# CerP 42:1

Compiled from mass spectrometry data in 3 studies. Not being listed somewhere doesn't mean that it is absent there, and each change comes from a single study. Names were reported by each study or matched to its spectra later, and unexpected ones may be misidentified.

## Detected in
- blood serum (Homo sapiens): 1 study
- skeletal muscle (Homo sapiens): 1 study
- muscle (Homo sapiens): 1 study
- blood plasma (Homo sapiens): 1 study
- kidney (Mus musculus): 1 study